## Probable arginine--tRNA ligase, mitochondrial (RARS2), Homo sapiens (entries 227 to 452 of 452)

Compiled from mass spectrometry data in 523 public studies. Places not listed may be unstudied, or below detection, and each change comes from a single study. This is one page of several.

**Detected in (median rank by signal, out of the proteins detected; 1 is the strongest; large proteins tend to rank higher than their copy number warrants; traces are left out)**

* MDA-MB-231 cells	#3500 of 6600 (9 studies, middle half 2600 to 3800)
* HUVEC-CS cells	#3300 of 5900 (1 study)
* LX-2 cells	#3700 of 7300 (2 studies, 3100 to 4300)
* UM-UC-3 cells	#3100 of 5200 (1 study)
* C-28/I2 cells	#2700 of 3800 (1 study)
* Caco-2 cells	#3700 of 7400 (1 study)
* dermal microvascular endothelial cells	#3600 of 6700 (2 studies, 3500 to 3600)
* BE(2)-C cells	#3700 of 7400 (1 study)
* umbilical vein endothelial cells	#3400 of 5900 (2 studies, 3300 to 3400)
* SEM cells	#3900 of 8100 (1 study)
* SH-SY5Y cells	#4000 of 8400 (9 studies, middle half 3500 to 4300)
* 293T cells (Homo sapiens with Severe acute respiratory syndrome coronavirus 2)	#3800 of 7600 (1 study)
* QBI-293 cells	#3600 of 7000 (1 study)
* liver spheroids	#3400 of 5900 (1 study)
* Ewing sarcoma cells	#3800 of 7300 (1 study)
* fibroblasts (Homo sapiens with Murine respirovirus)	#3800 of 7300 (1 study)
* NB1 cells	#4000 of 8300 (2 studies, 3600 to 4400)
* HEK293 cells	#3800 of 7200 (22 studies, middle half 2900 to 4200)
* 293T cells	#3800 of 7600 (1 study)
* 1321N1 cells	#4600 of 11000 (1 study)
* iPSC-derived astrocytes	#3700 of 6800 (4 studies, 1900 to 4600)
* kidney	#3600 of 6400 (1 study)
* U2OS cells	#3900 of 7500 (8 studies, middle half 3600 to 4600)
* sperm	#3700 of 6800 (2 studies, 3300 to 4100)
* SCaBER cells	#3300 of 5400 (1 study)
* skin	#3300 of 5400 (1 study)
* NCI-H2030 cells	#3600 of 6200 (1 study)
* differentiated neural progenitor cells	#3500 of 5900 (1 study)
* vertebra	#3400 of 5700 (1 study)
* neural progenitor cells	#3900 of 7500 (2 studies, 3800 to 4100)
* MV4-11 cells	#3900 of 7400 (3 studies, 3500 to 4400)
* peripheral blood leukemia cells	#3400 of 5500 (1 study)
* A549 cells	#3900 of 7300 (14 studies, middle half 3500 to 4300)
* left ventricle	#3600 of 6100 (2 studies, 3300 to 3900)
* MM.1S cells	#3900 of 6900 (4 studies, 2400 to 4800)
* JJN-3 cells	#4300 of 8400 (1 study)
* HMC3 cells	#4200 of 8200 (1 study)
* Merkel cell carcinoma xenograft tumor (Homo sapiens with Mus musculus)	#4800 of 11000 (1 study)
* LS1034 cells	#4100 of 7900 (1 study)
* TEX cells	#3900 of 6800 (1 study)
* DKFZ-BT40 cells	#3500 of 5600 (1 study)
* HUVEC	#4100 of 7500 (4 studies, 3400 to 5500)
* A673 cells	#3700 of 6300 (1 study)
* KM12 cells	#3500 of 5500 (2 studies, 2800 to 4200)
* A431 cells	#4200 of 8000 (2 studies, 3600 to 4800)
* Jurkat cells	#3900 of 6800 (9 studies, middle half 3600 to 4400)
* glioblastoma cells	#4400 of 8700 (2 studies, 3500 to 5300)
* skull	#3400 of 5100 (1 study)
* H441 cells	#4200 of 7700 (2 studies, 3500 to 4800)
* BLM cells	#4200 of 7700 (1 study)
* luminal progenitor cells	#3600 of 5800 (1 study)
* HFF-1 cells (Homo sapiens with Human betaherpesvirus 5)	#3400 of 5100 (1 study)
* skin tumor	#3900 of 6500 (1 study)
* iPSC-derived cardiomyocytes	#4400 of 8600 (2 studies, 4100 to 4800)
* pluripotent stem cells	#3600 of 5600 (1 study)
* kidney tubules	#3400 of 5000 (1 study)
* embryonic stem cells	#4400 of 8100 (4 studies, 3600 to 5500)
* DKFZ-BT66 cells	#3700 of 5700 (1 study)
* enteroids	#3900 of 6300 (1 study)
* liver	#3500 of 5300 (3 studies, 2600 to 3600)
* BJ-5ta cells	#3900 of 6400 (1 study)
* cholangiocytes	#4200 of 7500 (1 study)
* RC-K8 cells	#4300 of 7800 (1 study)
* iPSC-derived astrocytes (Homo sapiens with JC polyomavirus)	#4300 of 7600 (1 study)
* cultured breast cell line	#4100 of 6900 (1 study)
* liver metastasis	#4100 of 7000 (1 study)
* colon goblet cells	#4000 of 6800 (1 study)
* soleus muscle	#3700 of 5800 (1 study)
* left atrium	#3600 of 5300 (1 study)
* A549-hACE2 cells (Homo sapiens with Severe acute respiratory syndrome coronavirus 2)	#4100 of 6700 (1 study)
* SK-N-BE(2) cells	#4100 of 6800 (2 studies)
* pancreatic stroma	#3600 of 5300 (1 study)
* RCC4 cells	#3900 of 6300 (1 study)
* AML cells	#3800 of 6000 (3 studies, 1600 to 4300)
* trophectoderm-like cells	#4600 of 8600 (1 study)
* iPSC-derived neuronal cells	#4300 of 7600 (1 study)
* lung adenocarcinoma cells	#4200 of 7100 (2 studies, 3300 to 5200)
* PNT1A cells	#3600 of 5300 (1 study)
* GAMG cells	#4200 of 7000 (2 studies, 3200 to 5100)
* right atrium	#3600 of 5200 (2 studies, 3600 to 3700)
* A549-hACE2 cells	#4100 of 6700 (1 study)
* PC-3 cells	#4400 of 7600 (3 studies, 4000 to 5100)
* retinal pigment epithelium	#4300 of 7100 (1 study)
* liver sinusoidal endothelial cells	#4200 of 6800 (1 study)
* transplanted colon organoids	#4200 of 6700 (1 study)
* LNCaP cells	#4100 of 6600 (3 studies, 3500 to 4600)
* T-ALL cells	#4400 of 7500 (1 study)
* SK-MEL-147 cells	#4600 of 8000 (1 study)
* SKOV3-IP1 cells	#4100 of 6300 (1 study)
* skin organoid epidermis	#4400 of 7100 (1 study)
* LS180 cells	#5400 of 11000 (1 study)
* A549 cells (Homo sapiens with Simian adenovirus Y25 with Severe acute respiratory syndrome coronavirus 2)	#4200 of 6400 (1 study)
* Flp-In 293 cells	#4600 of 7700 (1 study)
* intestinal organoid monolayers (Homo sapiens with microbial community)	#4200 of 6300 (1 study)
* A-498 cells	#4500 of 7400 (1 study)
* jejunal enterocytes	#4100 of 6200 (1 study)
* colon cancer cells	#4100 of 6100 (1 study)
* synovial membrane	#4400 of 7000 (1 study)
* mobilized peripheral blood CD34+ cells	#4800 of 8300 (1 study)
* melanoma	#4600 of 7300 (1 study)
* ovarian tumor	#4700 of 7700 (2 studies, 3600 to 5800)
* NCI-H1975 cells	#4800 of 7900 (1 study)
* pancreatic neuroendocrine neoplasm	#4500 of 7000 (1 study)
* OV81.2 cells	#4500 of 7200 (1 study)
* CD8+ CAR-T cells	#4300 of 6400 (1 study)
* colon organoids	#4600 of 7500 (1 study)
* head and neck squamous cell carcinoma tumor	#5200 of 9200 (1 study)
* mammary xenograft tumor (Homo sapiens with Mus musculus)	#4900 of 8300 (1 study)
* microglia	#4600 of 7200 (1 study)
* MEG-01 cells	#4700 of 7400 (1 study)
* iPSC-derived microglia	#4500 of 6700 (2 studies, 4200 to 4800)
* pancreatic tumor	#4800 of 7600 (1 study)
* prostate cancer organoids	#4600 of 7100 (1 study)
* leukemic stem/progenitor cells	#4900 of 7800 (1 study)
* prostate cancer cells	#5500 of 9600 (1 study)
* iPSC-derived neurons	#5000 of 8100 (3 studies, 4600 to 5600)
* LPS141 cells	#4600 of 6600 (1 study)
* iPSC-derived macrophages	#5600 of 9100 (1 study)
* lung	#5900 of 9800 (2 studies, 5200 to 6500)
* prefrontal cortex	#5500 of 8500 (1 study)
* brain endothelial cells	#5700 of 8500 (1 study)
* aortic endothelial cells	#5700 of 8600 (1 study)
* lung endothelial cells	#5700 of 8500 (1 study)
* cardiac endothelial cells	#5700 of 8400 (1 study)
* lentoid bodies	#5900 of 8700 (1 study)
* kidney endothelial cells	#5800 of 8500 (1 study)
* endothelial colony forming cells	#5800 of 8300 (1 study)

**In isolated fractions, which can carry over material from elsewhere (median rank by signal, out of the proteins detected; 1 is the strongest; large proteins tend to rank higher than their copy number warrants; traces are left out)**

* SH-SY5Y cells, mitochondria	#410 of 3000 (1 study)
* HEK293 cells, mitochondria	#400 of 1800 (3 studies, 180 to 700)
* MIA PaCa-2 cells, cell surface	#350 of 1300 (1 study)
* U2OS cells, mitochondria	#490 of 2100 (1 study)
* HEK293 cells, polysome fractions 9-10	#620 of 2900 (1 study)
* ARH-77 cells, cell surface	#700 of 2500 (1 study)
* HEK293T cells, mitochondria	#810 of 2800 (1 study)
* SHEP21N cells, membranes	#870 of 3200 (1 study)
* fibroblasts, organelles	#1500 of 6700 (1 study)
* Huh7 cells, cytoplasm	#1400 of 5700 (1 study)
* glioblastoma cells, mitochondria-associated membranes	#1700 of 7500 (1 study)
* fibroblasts, organelles (Homo sapiens with Murine respirovirus)	#1700 of 6700 (1 study)
* foreskin fibroblasts, cytoplasm	#1700 of 5900 (1 study)

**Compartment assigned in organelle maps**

* mitochondrion	U2OS cells, NCI-H1975 cells, NCI-H2009 cells, Flp-In 293 cells, MRC-5 cells, fibroblasts, HFFF2 cells, liver, HEK293 cells, SGBS adipocytes, THP-1 cells, A549 cells

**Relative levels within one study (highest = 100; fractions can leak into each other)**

* thyroid cancer cells 100, liver cancer cell lines 59, upper aerodigestive tract cancer cell lines 56, soft tissue cancer cell lines 56, down to haematopoietic and lymphoid cancer cell lines 31
* SEM cells cell surface 100, EBV B lymphoblastoid cells cell surface 92, TOM-1 cells cell surface 83, SUP-B15 cells cell surface 80, down to KOPN-8 cells cell surface 44
* SU.86.86 cells 100, KYSE-270 cells 52, TT cells 37, COR-L24 cells 35
* HEK293T cells 100, RPE1 cells 94, HCT116 cells 88, U2OS cells 54
* HepG2 cells 100, SNU-387 cells 82, PLC/PRF/5 cells 68, Huh7 cells 61, down to PH5CH hepatocytes 26
* MIA PaCa-2 cells 100, PANC-1 cells 95, HPAC cells 63, AsPC-1 cells 54, down to Panc 10.05 cells 24
* HepG2 cells 100, SNU-387 cells 80, PLC/PRF/5 cells 68, Huh7 cells 60, down to PH5CM-LTb1 cells 16
* GIN31 cells 100, astrocytes 83, GIN8 cells 74, GIN28 cells 37
* fractions of MDA-MB-231 cells: motile vesicles 100, blebbisomes 49, large extracellular vesicles 40, small extracellular vesicles 13

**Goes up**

* 6 Gy irradiation (48 h) vs untreated, in PBRM1 knockout cells — human 1BR3-hTERT immortalized fibroblasts — 1.3× (n=2)
* osteogenic induction for 14 days vs growth medium (day 0), mock control cells — human ASC/TERT1 adipose-derived mesenchymal stem cells carrying an empty vector — 2.1× (n=3)
* osteogenic induction for 14 days vs growth medium (day 0), control shRNA cells — human ASC/TERT1 adipose-derived mesenchymal stem cells carrying a control shRNA vector — 2.2× (n=3)
* LIN28B siRNA vs non-targeting control siRNA — human Daoy medulloblastoma cells — 1.6× (n=3)
* conversion into adipocyte-like cells vs non-converted fibroblasts — normal human dermal fibroblasts cultured in vitro — 2.5× (n=6)
* rosiglitazone vs solvent control — adipocytes differentiated in culture from stromal vascular fraction cells of human subcutaneous adipose tissue — 1.8× (n=7)
* narciclasine (24 h) vs DMSO — human HMC3 microglial cells — 1.7× (n=3)
* induced hepatocytes vs iPSCs, both control — induced hepatocytes differentiated from human iPSCs in culture vs human induced pluripotent stem cells — 1.7× (n=5)
* day 7 of neuronal induction vs undifferentiated iPSCs — human iPSC-derived cells carrying doxycycline-inducible NGN2, cultured feeder-free — 1.6× (n=3)
* day 14 of neuronal induction vs undifferentiated iPSCs — human iPSC-derived cells carrying doxycycline-inducible NGN2, cultured feeder-free — 1.6× (n=3)
* day 5 vs day 0 of doxycycline-induced NGN3 differentiation — human NGN3-inducible iPSC-derived neurons (NGN3m line) differentiated in culture — 1.6× (n=3)
* day 5 vs day 3 of doxycycline-induced NGN3 differentiation — human NGN3-inducible iPSC-derived neurons (NGN3m line) differentiated in culture — 1.6× (n=3)
* day 7 of differentiation vs day 0 iPSCs — human Ff-I01 iPSCs differentiated into hepatocyte-like cells in 2D culture — 1.4× (n=3)
* day 11 of differentiation vs day 0 iPSCs — human Ff-I01 iPSCs differentiated into hepatocyte-like cells in 2D culture — 1.4× (n=3)
* day 13 of differentiation vs day 0 iPSCs — human Ff-I01 iPSCs differentiated into hepatocyte-like cells in 2D culture — 2.4× (n=3)
* day 17 of differentiation vs day 0 iPSCs — human Ff-I01 iPSCs differentiated into hepatocyte-like cells in 2D culture — 5.8× (n=2)
* day 21 of differentiation vs day 0 iPSCs — human Ff-I01 iPSCs differentiated into hepatocyte-like cells in 2D culture — 4.1× (n=3)
* PMA vs untreated, in SNORD127-inactivated cells — human K562 cells with SNORD127 gene inactivated — 1.8× (n=3)
* imatinib-resistant ImR vs parental K562, both drug-free — human K562 chronic myeloid leukemia cells and their imatinib-resistant derivative ImR — 2× (n=4)
* hepatocellular carcinoma tumor vs adjacent non-tumor tissue — liver tissue from patients with hepatocellular carcinoma — 1.7× (n=124)
* long-term estrogen deprivation vs parental regular medium — human MCF7 breast cancer cells — 1.9× (n=3)
* palbociclib (7 days) vs DMSO, in serum-containing medium — human MDA-MB-231 breast cancer cells — 1.5× (n=2)
* palbociclib (7 days) vs DMSO, serum-free medium for the last 24 h — human MDA-MB-231 breast cancer cells — 1.4× (n=3)
* ZNF217 knockout vs wild type — human RC-K8 lymphoma cell clones — 1.4× (n=4)
* MVA infection (12 h) vs mock-infected (12 h) — PMA-differentiated human THP-1 macrophages — 1.3× (n=2)
* MVA infection with cytosine arabinoside (12 h) vs mock-infected (12 h) — PMA-differentiated human THP-1 macrophages — 1.3× (n=2)
* PMA-differentiated M0 macrophages vs undifferentiated THP-1 monocytes — PMA-differentiated human THP-1 macrophages vs human THP-1 cells — 1.5× (n=3)
* TBXT-inhibiting DARPin D4 vs control DARPin E3_5, both with non-targeting sgRNA — human UM-Chor1 chordoma cells expressing Cas9 — 1.5× (n=3)

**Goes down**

* prototypic OROV BeAn infection vs mock — brain organoids derived from human induced pluripotent stem cells — 1.8× (n=3)
* 3D culture vs 2D culture — human C3A hepatocellular carcinoma cells — 1.6× (n=3)
* day 43 vs day 0 of differentiation — human cerebral organoids derived from stem cells — 1.4× (n=4)
* day 70 vs day 0 of differentiation — human cerebral organoids derived from stem cells — 1.5× (n=4)
* day 120 vs day 0 of differentiation — human cerebral organoids derived from stem cells — 1.8× (n=4)
* cortical organoids (IDMA medium) vs undifferentiated iPSCs — 10-week cortical organoids differentiated from human induced pluripotent stem cells vs human induced pluripotent stem cells (UCLiOO017-A-1 line) — 1.6× (n=3)
* neoplastic parenchyma vs histologically healthy acinar parenchyma — microdissected parenchymal regions of pancreas from pancreatic ductal adenocarcinoma patients — 12× (n=9)
* chronic heat stress 39 °C for 4 days vs 37 °C, Hsp90α knockout — human HEK293T cells — 1.6× (n=3)
* elesclomol with CuCl2 vs vehicle (DMSO) — human HT-1080 fibrosarcoma cells — 1.4× (n=3)
* day 14 of neuronal differentiation vs undifferentiated iPSCs — human KOLF2.1J iPSCs differentiated into neurons in culture — 2.8× (n=5)
* day 21 of neuronal differentiation vs undifferentiated iPSCs — human KOLF2.1J iPSCs differentiated into neurons in culture — 2.1× (n=5)
* chronic BRAF-inhibitor resistant vs parental, both DMSO-treated — human K029A melanoma cells — 1.3× (n=3)
* MYLIP knockdown vs non-targeting control — lysosomes isolated by Lyso-IP from human K562 CRISPRi cells (total lysosomal extract) — 1.3× (n=3)
* MALAT1 knockdown vs negative control — human LM3 hepatocellular carcinoma cells — quantified only in control (n=3)
* LNCaP prostate cancer cells vs benign RWPE-1 cells, both in MEM — human LNCaP prostate cancer cells vs human RWPE-1 benign prostate epithelial cells — 2.3× (n=3)
* TR-57 (150 nM, 48 h) vs DMSO vehicle — human MDA-MB-231 triple-negative breast cancer cells — 2.3× (n=11)
* radioresistant OE33R vs parental radiosensitive OE33P — human OE33 oesophageal adenocarcinoma cells — quantified only in radiosensitive parental (n=4)
* 5 uM brequinar (7 days) vs DMSO — human PaTu-8902 pancreatic cancer cells — 1.8× (n=3)
* PC3 prostate cancer cells vs benign RWPE-1 cells, both in MEM — human PC3 prostate cancer cells vs human RWPE-1 benign prostate epithelial cells — 1.7× (n=3)
* STAU1 knockdown vs control — human RD embryonal rhabdomyosarcoma cells — 2.8× (n=3)
* 10 µM TBBPA vs DMSO (8 days) — in vitro differentiated human SGBS adipocytes — 1.5× (n=4)
* 10 µM L41 (72 h) vs untreated — human U251 glioblastoma cells — 2.7× (n=3)
* EL133 vs DMSO — human U2OS cells — 1.5× (n=4)

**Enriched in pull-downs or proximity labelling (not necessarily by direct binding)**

* AMANZI G RNA pull-down vs sense control RNA pull-down — RNA pull-downs from nuclear extract of human cultured cells — quantified only in AMANZI G (n=3)
* BirA*-GR pull-down vs BirA* alone, both with dexamethasone — BioID streptavidin pull-downs of BirA*-GR from human Flp-In T-REx 293 cells vs streptavidin pull-downs of BirA* control from human Flp-In T-REx 293 cells — 260× (n=2)
* wild-type envelope pull-down vs control pull-down — anti-FLAG pull-downs from human HaCaT keratinocytes expressing FLAG-tagged dengue virus envelope protein — 3.3× (n=3)
* wild-type GCase pull-down vs empty vector control — anti-FLAG pull-downs from human Flp-In T-REx HEK293 cells inducibly expressing V5-FLAG-tagged GCase or empty vector — 9.9× (n=2)
* E326K GCase pull-down vs empty vector control — anti-FLAG pull-downs from human Flp-In T-REx HEK293 cells inducibly expressing V5-FLAG-tagged GCase or empty vector — 9.7× (n=2)
* L444P GCase pull-down vs empty vector control — anti-FLAG pull-downs from human Flp-In T-REx HEK293 cells inducibly expressing V5-FLAG-tagged GCase or empty vector — 12× (n=2)
* GTPBP8 S124A-BirA* vs mitochondrial targeting sequence-BirA* control — streptavidin pull-downs of biotinylated proteins from mitochondria of human HEK293 Flp-In T-REx cells expressing BirA* fusions — 5.1× (n=3)
* SLC6A8 wild-type pull-down vs GFP alone — Strep-Tactin pull-downs from human HEK293 Jump-In cells expressing Strep-HA tagged bait — 13× (n=2)
* MTS-APEX2 labelling pull-down vs negative control — streptavidin pull-downs of biotin-labelled proteins from human HEK293 cells expressing mitochondrial matrix-targeted APEX2 — quantified only in MTS-APEX2 (n=3)
* GFP-Scribble pull-down vs GFP alone — anti-GFP pull-downs from human HEK293 cells transfected with GFP or GFP-Scribble — quantified only in GFP-Scribble (n=3)
* anti-SSBP1 antibody vs control IgG — antibody-guided proximity-labeling pull-downs from human HEK293T cells — 7.7× (n=3)
* Halo-SAP25 del110-119 pull-down vs Halo alone — Halo-tag affinity purifications from transiently transfected human 293T cells — quantified only in SAP25 del110-119 (n=3)
* TwinStrep-AMPK alpha1 pull-down vs vector control pull-down — Strep affinity pull-downs from human HEK293T cells — quantified only in AMPK alpha1 bait (n=3)
* EGFP-SEPT6 with RID-CA pull-down vs empty vector control — anti-EGFP pull-downs from human HEK293T cells — 6× (n=3)
* wild-type envelope pull-down vs control pull-down — anti-FLAG pull-downs from human Huh7 cells expressing FLAG-tagged dengue virus envelope protein — 9.5× (n=3)
* E273T envelope pull-down vs control pull-down — anti-FLAG pull-downs from human Huh7 cells expressing FLAG-tagged dengue virus envelope protein — 11× (n=3)

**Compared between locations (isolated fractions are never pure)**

* membrane/organelle fraction vs cytosol, resting cells — Homo sapiens CD4+ T cells — 4.3× higher (n=3)
* fibroblasts vs iPSCs — Homo sapiens — 1.4× higher (n=3)
* HCT116 vs HCT15 cells, both with BSA vehicle — Homo sapiens — 1.5× lower (n=6)
* HepG2 cells vs PH5CH hepatocytes — Homo sapiens — 3.8× higher (n=3)
* MoVes vs small EVs — extracellular vesicles from human MDA-MB-231 breast cancer cells — 7.5× higher (n=3)
* nucleus vs whole cell input — human neural stem cells — 1.8× lower (n=4)
* nucleus vs cytosol — human neural stem cells — 1.8× lower (n=4)
* RKO cells vs iPSCs — Homo sapiens — 1.7× higher (n=3)
* RS4;11 B-ALL cells vs EBV B lymphoblastoid cells — Homo sapiens cell surface — 2× lower (n=3)